Title: A0A291NGS8 IgA constant region in Felis catus

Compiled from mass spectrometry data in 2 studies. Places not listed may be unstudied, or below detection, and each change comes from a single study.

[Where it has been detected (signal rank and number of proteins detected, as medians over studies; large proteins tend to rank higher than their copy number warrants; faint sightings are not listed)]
- renal medulla: no. 170 of 2400 (1 study)
- renal cortex: no. 350 of 2600 (1 study)

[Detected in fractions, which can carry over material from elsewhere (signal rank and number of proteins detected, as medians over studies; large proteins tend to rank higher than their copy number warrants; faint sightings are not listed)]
- blood plasma, extracellular vesicles: no. 11 of 120 (1 study)